== Phaeodactylum tricornutum ATP synthase subunit b', chloroplastic (atpF2) ==

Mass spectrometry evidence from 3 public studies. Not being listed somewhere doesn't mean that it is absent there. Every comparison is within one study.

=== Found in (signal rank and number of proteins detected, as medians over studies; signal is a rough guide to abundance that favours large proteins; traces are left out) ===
- cultured cells (Phaeodactylum tricornutum with Marinobacter sp.) — no. 510 of 4300 (1 study)
- cultured cells (Phaeodactylum tricornutum with Rhodophyticola sp.) — no. 540 of 4600 (1 study)
- cultured cells — no. 530 of 3800 (3 studies, 510 to 1000)